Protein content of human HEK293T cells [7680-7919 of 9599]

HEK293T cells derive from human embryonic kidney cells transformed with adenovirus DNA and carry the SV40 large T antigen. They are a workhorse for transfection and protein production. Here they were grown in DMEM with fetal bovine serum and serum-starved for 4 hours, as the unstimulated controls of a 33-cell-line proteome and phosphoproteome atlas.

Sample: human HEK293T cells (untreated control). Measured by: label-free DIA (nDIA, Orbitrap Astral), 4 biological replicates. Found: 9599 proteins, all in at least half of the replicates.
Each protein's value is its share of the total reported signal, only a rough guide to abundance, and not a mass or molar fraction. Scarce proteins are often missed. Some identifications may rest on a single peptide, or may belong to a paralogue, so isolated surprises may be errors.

DNA polymerase theta (POLQ): 5 ppm; E3 ubiquitin-protein ligase HACE1 (HACE1): 5 ppm; Coiled-coil domain-containing protein 120 (CCDC120): 5 ppm; Centrosomal protein of 152 kDa (CEP152): 5 ppm; Mesoderm induction early response protein 3 (MIER3): 5 ppm; Zinc finger protein 277 (ZNF277): 5 ppm; Formin-2 (FMN2): 4.9 ppm; CNK3/IPCEF1 fusion protein (CNK3/IPCEF1): 4.9 ppm; Lysosomal cobalamin transporter ABCD4 (ABCD4): 4.9 ppm; CKLF-like MARVEL transmembrane domain-containing protein 4 (CMTM4): 4.9 ppm; Probable splicing factor YJU2B (YJU2B): 4.9 ppm; Protease-associated domain-containing protein 1 (PRADC1): 4.9 ppm; Polypeptide N-acetylgalactosaminyltransferase 13 (GALNT13): 4.9 ppm; Ribonuclease P protein subunit p21 (RPP21): 4.9 ppm; Zinc finger and BTB domain-containing protein 9 (ZBTB9): 4.9 ppm; GATOR1 complex protein DEPDC5 (DEPDC5): 4.9 ppm; Gap junction alpha-1 protein (GJA1): 4.9 ppm; Protein PTHB1 (BBS9): 4.9 ppm; Ribosomal protein S6 kinase delta-1 (RPS6KC1): 4.9 ppm; RWD domain-containing protein 2B (RWDD2B): 4.9 ppm; rRNA methyltransferase 2, mitochondrial (MRM2): 4.9 ppm; Centriolin (CNTRL): 4.9 ppm; Peroxisomal leader peptide-processing protease (TYSND1): 4.9 ppm; WW domain-containing oxidoreductase (WWOX): 4.9 ppm; Integrator complex subunit 6-like (INTS6L): 4.9 ppm.
WD repeat domain phosphoinositide-interacting protein 1 (WIPI1): 4.9 ppm; Decapping and exoribonuclease protein (DXO): 4.9 ppm; Pyridine nucleotide-disulfide oxidoreductase domain-containing protein 1 (PYROXD1): 4.9 ppm; Scm-like with four MBT domains protein 2 (SFMBT2): 4.9 ppm; F-box/LRR-repeat protein 4 (FBXL4): 4.9 ppm; Centromere protein O (CENPO): 4.9 ppm; Cadherin EGF LAG seven-pass G-type receptor 2 (CELSR2): 4.9 ppm; Phosphoethanolamine/phosphocholine phosphatase (PHOSPHO1): 4.9 ppm; UPF0561 protein C2orf68 (C2orf68): 4.9 ppm; Cholinephosphotransferase 1 (CHPT1): 4.9 ppm; Neuroserpin (SERPINI1): 4.9 ppm; Protein FAM171A1 (FAM171A1): 4.9 ppm; Sodium- and chloride-dependent glycine transporter 1 (SLC6A9): 4.9 ppm; Gastrotropin (FABP6): 4.9 ppm; Protein phosphatase Slingshot homolog 2 (SSH2): 4.9 ppm; Vasculin (GPBP1): 4.9 ppm; Fibronectin type III domain-containing protein 10 (FNDC10): 4.9 ppm; Dual specificity protein kinase CLK1 (CLK1): 4.9 ppm; DALR anticodon-binding domain-containing protein 3 (DALRD3): 4.9 ppm; Mitochondrial coenzyme A diphosphatase NUDT8 (NUDT8): 4.9 ppm; Transcription factor E2-alpha (TCF3): 4.9 ppm; Zinc finger CCHC domain-containing protein 24 (ZCCHC24): 4.9 ppm; U6 snRNA (guanine-N(2))-methyltransferase THUMPD2 (THUMPD2): 4.8 ppm; Myogenesis-regulating glycosidase (MYORG): 4.8 ppm; Palmitoyltransferase ZDHHC18 (ZDHHC18): 4.8 ppm.
Prostate tumor-overexpressed gene 1 protein (PTOV1): 4.8 ppm; Neogenin (NEO1): 4.8 ppm; Proton-activated chloride channel (PACC1): 4.8 ppm; Rho guanine nucleotide exchange factor 39 (ARHGEF39): 4.8 ppm; Flt3-interacting zinc finger protein 1 (FIZ1): 4.8 ppm; Mitogen-activated protein kinase kinase kinase 9 (MAP3K9): 4.8 ppm; Spindlin-4 (SPIN4): 4.8 ppm; La-related protein 1B (LARP1B): 4.8 ppm; Tetratricopeptide repeat protein 8 (TTC8): 4.8 ppm; Glutathione S-transferase Mu 4 (GSTM4): 4.8 ppm; Phospholipid-transporting ATPase IH (ATP11A): 4.8 ppm; Protein downstream neighbor of Son (DONSON): 4.8 ppm; Spondin-1 (SPON1): 4.8 ppm; Secretion-regulating guanine nucleotide exchange factor (SERGEF): 4.8 ppm; Small integral membrane protein 10-like protein 1 (SMIM10L1): 4.8 ppm; Dystrophia myotonica WD repeat-containing protein (DMWD): 4.8 ppm; Zinc finger protein 655 (ZNF655): 4.8 ppm; Eukaryotic translation initiation factor 4E type 3 (EIF4E3): 4.8 ppm; Histone deacetylase 4 (HDAC4): 4.8 ppm; Sodium- and chloride-dependent creatine transporter 1 (SLC6A8): 4.8 ppm; Solute carrier family 25 member 35 (SLC25A35): 4.8 ppm; Transmembrane protein 102 (TMEM102): 4.8 ppm; Calpain-5 (CAPN5): 4.8 ppm; Protein Hook homolog 2 (HOOK2): 4.8 ppm; Sialidase-3 (NEU3): 4.8 ppm.
Swi5-dependent recombination DNA repair protein 1 homolog (SFR1): 4.8 ppm; Neurogenic locus notch homolog protein 3 (NOTCH3): 4.8 ppm; Zinc finger and BTB domain-containing protein 39 (ZBTB39): 4.8 ppm; F-box only protein 17 (FBXO17): 4.8 ppm; Zinc finger CCHC domain-containing protein 7 (ZCCHC7): 4.8 ppm; Tubulin polymerization-promoting protein (TPPP): 4.8 ppm; Tyrosine-protein kinase transmembrane receptor ROR2 (ROR2): 4.8 ppm; Transducin-like enhancer protein 4 (TLE4): 4.8 ppm; DENN domain-containing protein 5B (DENND5B): 4.8 ppm; CUGBP Elav-like family member 2 (CELF2): 4.8 ppm; Ribitol-5-phosphate xylosyltransferase 1 (RXYLT1): 4.8 ppm; BCL11 transcription factor A (BCL11A): 4.8 ppm; Small integral membrane protein 26 (SMIM26): 4.8 ppm; Tripartite motif-containing protein 6 (TRIM6): 4.7 ppm; Signal peptide peptidase-like 2A (SPPL2A): 4.7 ppm; Mitogen-activated protein kinase kinase kinase 1 (MAP3K1): 4.7 ppm; Zinc finger protein 62 homolog (ZFP62): 4.7 ppm; Inositol hexakisphosphate kinase 2 (IP6K2): 4.7 ppm; Receptor-interacting serine/threonine-protein kinase 4 (RIPK4): 4.7 ppm; Nucleus accumbens-associated protein 2 (NACC2): 4.7 ppm; BTB/POZ domain-containing protein KCTD8 (KCTD8): 4.7 ppm; S-adenosylmethionine sensor upstream of mTORC1 (SAMTOR): 4.7 ppm; Zinc finger protein 611 (ZNF611): 4.7 ppm; Octanoyl-[acyl-carrier-protein]:protein N-octanoyltransferase LIPT2, mitochondrial (LIPT2): 4.7 ppm; Serpin B7 (SERPINB7): 4.7 ppm.
Polyamine-transporting ATPase 13A3 (ATP13A3): 4.7 ppm; Gamma-aminobutyric acid receptor subunit beta-3 (GABRB3): 4.7 ppm; Cytochrome P450 2J2 (CYP2J2): 4.7 ppm; E3 ubiquitin-protein ligase NRDP1 (RNF41): 4.7 ppm; G1/S-specific cyclin-D2 (CCND2): 4.7 ppm; Patatin-like phospholipase domain-containing protein 7 (PNPLA7): 4.7 ppm; Voltage-gated potassium channel subunit beta-1 (KCNAB1): 4.7 ppm; Ras-related protein Rab-11A (RAB11A): 4.7 ppm; Raftlin (RFTN1): 4.7 ppm; Melanotransferrin (MELTF): 4.7 ppm; Cullin-9 (CUL9): 4.7 ppm; Transmembrane ascorbate-dependent reductase CYB561 (CYB561): 4.7 ppm; Liprin-alpha-4 (PPFIA4): 4.7 ppm; Homeobox protein DLX-1 (DLX1): 4.7 ppm; Sodium channel modifier 1 (SCNM1): 4.7 ppm; Zinc finger protein 639 (ZNF639): 4.7 ppm; Thrombospondin-1 (THBS1): 4.7 ppm; Sodium/hydrogen exchanger 6 (SLC9A6): 4.7 ppm; Retinaldehyde dehydrogenase 3 (ALDH1A3): 4.7 ppm; Fibroleukin (FGL2): 4.7 ppm; Hyccin 2 (HYCC2): 4.7 ppm; Uncharacterized protein NKAPD1 (NKAPD1): 4.7 ppm; UPF0606 protein KIAA1549 (KIAA1549): 4.7 ppm; Disks large homolog 5 (DLG5): 4.7 ppm; Death effector domain-containing protein (DEDD): 4.7 ppm.
Rab11 family-interacting protein 2 (RAB11FIP2): 4.7 ppm; Regulator of telomere elongation helicase 1 (RTEL1): 4.7 ppm; DnaJ homolog subfamily B member 2 (DNAJB2): 4.7 ppm; Transcription initiation protein SPT3 homolog (SUPT3H): 4.7 ppm; TSC22 domain family protein 2 (TSC22D2): 4.7 ppm; Kelch-like protein 25 (KLHL25): 4.6 ppm; Rho GTPase-activating protein 27 (ARHGAP27): 4.6 ppm; E3 ubiquitin-protein ligase Jade-2 (JADE2): 4.6 ppm; Bifunctional heparan sulfate N-deacetylase/N-sulfotransferase 1 (NDST1): 4.6 ppm; Discoidin, CUB and LCCL domain-containing protein 2 (DCBLD2): 4.6 ppm; Tumor necrosis factor receptor superfamily member 6 (FAS): 4.6 ppm; Putative ubiquitin carboxyl-terminal hydrolase 41 (USP41): 4.6 ppm; Polyubiquitin-B (UBB/UBC): 4.6 ppm; Histone H2B type 2-K1 (H2BK1): 4.6 ppm; Cyclin-dependent kinase 10 (CDK10): 4.6 ppm; Receptor-type tyrosine-protein phosphatase epsilon (PTPRE): 4.6 ppm; Pleckstrin homology domain-containing family A member 3 (PLEKHA3): 4.6 ppm; cGMP-dependent 3',5'-cyclic phosphodiesterase (PDE2A): 4.6 ppm; RING finger protein 141 (RNF141): 4.6 ppm; Zinc finger and BTB domain-containing protein 3 (ZBTB3): 4.6 ppm; D-glutamate cyclase, mitochondrial (DGLUCY): 4.6 ppm; Pleckstrin homology domain-containing family H member 3 (PLEKHH3): 4.6 ppm; Non-lysosomal glucosylceramidase (GBA2): 4.6 ppm; Protein FAM193B (FAM193B): 4.6 ppm; Neutral amino acid uniporter 4 (SLC36A4): 4.6 ppm.
RUN domain-containing protein 1 (RUNDC1): 4.6 ppm; TATA box-binding protein-associated factor RNA polymerase I subunit D (TAF1D): 4.6 ppm; Protein Abitram (ABITRAM): 4.6 ppm; Cytochrome c oxidase subunit 8A, mitochondrial (COX8A): 4.6 ppm; Protein FAM3A (FAM3A): 4.6 ppm; Mitochondrial S-adenosylmethionine carrier protein (SLC25A26): 4.6 ppm; Torsin-2A (TOR2A): 4.6 ppm; Bromodomain adjacent to zinc finger domain protein 2B (BAZ2B): 4.6 ppm; Dysbindin domain-containing protein 1 (DBNDD1): 4.6 ppm; Voltage-dependent calcium channel subunit alpha-2/delta-2 (CACNA2D2): 4.6 ppm; Rho GTPase-activating protein 22 (ARHGAP22): 4.6 ppm; Protein NYNRIN (NYNRIN): 4.6 ppm; Cilia- and flagella-associated protein 97 (CFAP97): 4.6 ppm; Zinc finger protein 576 (ZNF576): 4.6 ppm; Monocarboxylate transporter 10 (SLC16A10): 4.6 ppm; Zinc finger protein 608 (ZNF608): 4.6 ppm; Tubulin epsilon and delta complex protein 2 (TEDC2): 4.6 ppm; Thiosulfate sulfurtransferase/rhodanese-like domain-containing protein 2 (TSTD2): 4.6 ppm; DDB1- and CUL4-associated factor 15 (DCAF15): 4.6 ppm; Serine/threonine-protein kinase Sgk3 (SGK3): 4.5 ppm; NTF2-related export protein 2 (NXT2): 4.5 ppm; TBC1 domain family member 31 (TBC1D31): 4.5 ppm; Transmembrane protein 131-like (TMEM131L): 4.5 ppm; Tetratricopeptide repeat protein 39B (TTC39B): 4.5 ppm; Zinc finger protein 462 (ZNF462): 4.5 ppm.
Dimethylglycine dehydrogenase, mitochondrial (DMGDH): 4.5 ppm; Histidine protein methyltransferase 1 homolog (METTL18): 4.5 ppm; WD repeat-containing protein 5B (WDR5B): 4.5 ppm; D-glucuronyl C5-epimerase (GLCE): 4.5 ppm; Intraflagellar transport protein 80 homolog (IFT80): 4.5 ppm; Homeobox protein Hox-A11 (HOXA11): 4.5 ppm; Transcription initiation factor TFIID subunit 4B (TAF4B): 4.5 ppm; Centlein (CNTLN): 4.5 ppm; Headcase protein homolog (HECA): 4.5 ppm; Amyloid protein-binding protein 2 (APPBP2): 4.5 ppm; Protein tweety homolog 3 (TTYH3): 4.5 ppm; Nuclear factor 1 X-type (NFIX): 4.5 ppm; Protein cramped-like (CRAMP1): 4.5 ppm; Histone-lysine N-methyltransferase MECOM (MECOM): 4.5 ppm; Carboxylesterase 3 (CES3): 4.5 ppm; Kinesin-like protein KIF17 (KIF17): 4.5 ppm; Ectonucleoside triphosphate diphosphohydrolase 6 (ENTPD6): 4.5 ppm; Epithelial splicing regulatory protein 2 (ESRP2): 4.5 ppm; THAP domain-containing protein 7 (THAP7): 4.5 ppm; Phosphatidylcholine translocator ABCB4 (ABCB4): 4.5 ppm; 3'-5' RNA nuclease TATDN2 (TATDN2): 4.5 ppm; Diphthamide biosynthesis protein 3 (DPH3): 4.5 ppm; Discoidin, CUB and LCCL domain-containing protein 1 (DCBLD1): 4.5 ppm; Phosphatidylinositol N-acetylglucosaminyltransferase subunit P (PIGP): 4.5 ppm; Serine/threonine-protein kinase 33 (STK33): 4.5 ppm.
Ankyrin repeat and SAM domain-containing protein 3 (ANKS3): 4.5 ppm; ADP-ribosylation factor-related protein 1 (ARFRP1): 4.5 ppm; Serine/threonine-protein kinase/endoribonuclease IRE1 (ERN1): 4.5 ppm; Zinc finger protein 652 (ZNF652): 4.5 ppm; Carbohydrate sulfotransferase 10 (CHST10): 4.5 ppm; TBC1 domain family member 12 (TBC1D12): 4.5 ppm; Membrane-bound glycerophospholipid O-acyltransferase 1 (MBOAT1): 4.5 ppm; Cadherin-4 (CDH4): 4.5 ppm; Ciliary neurotrophic factor receptor subunit alpha (CNTFR): 4.4 ppm; Zinc finger protein GLI2 (GLI2): 4.4 ppm; MOB kinase activator 3B (MOB3B): 4.4 ppm; Leucine-rich repeat and fibronectin type III domain-containing protein 1 (LRFN1): 4.4 ppm; TGF-beta-activated kinase 1 and MAP3K7-binding protein 3 (TAB3): 4.4 ppm; Histone-lysine N-methyltransferase SETD1B (SETD1B): 4.4 ppm; Protein OSCP1 (OSCP1): 4.4 ppm; DEP domain-containing protein 1B (DEPDC1B): 4.4 ppm; Adhesion G protein-coupled receptor L1 (ADGRL1): 4.4 ppm; Alpha-N-acetylgalactosaminide alpha-2,6-sialyltransferase 3 (ST6GALNAC3): 4.4 ppm; Putative hydroxypyruvate isomerase (HYI): 4.4 ppm; Insulin gene enhancer protein ISL-2 (ISL2): 4.4 ppm; Ankyrin repeat- and BTB/POZ domain-containing protein 3 (ABTB3): 4.4 ppm; Transcriptional enhancer factor TEF-5 (TEAD3): 4.4 ppm; Ectodysplasin-A receptor-associated adapter protein (EDARADD): 4.4 ppm; Max-like protein X (MLX): 4.4 ppm; Toll-like receptor 9 (TLR9): 4.4 ppm.
Clusterin-associated protein 1 (CLUAP1): 4.4 ppm; MHC class I polypeptide-related sequence A (MICA): 4.4 ppm; Protein LTO1 homolog (LTO1): 4.4 ppm; X-linked retinitis pigmentosa GTPase regulator (RPGR): 4.4 ppm; D-ribitol-5-phosphate cytidylyltransferase (CRPPA): 4.4 ppm; Zinc finger protein with KRAB and SCAN domains 4 (ZKSCAN4): 4.4 ppm; Fer-1-like protein 6 (FER1L6): 4.4 ppm; CBY1-interacting BAR domain-containing protein 1 (CIBAR1): 4.4 ppm; tRNA wybutosine-synthesizing protein 3 homolog (TYW3): 4.4 ppm; RING-box protein 2 (RNF7): 4.4 ppm; Lipase maturation factor 1 (LMF1): 4.4 ppm; Large neutral amino acids transporter small subunit 3 (SLC43A1): 4.4 ppm; TNF receptor-associated factor 3 (TRAF3): 4.4 ppm; Arf-GAP domain and FG repeat-containing protein 2 (AGFG2): 4.4 ppm; GATA zinc finger domain-containing protein 1 (GATAD1): 4.4 ppm.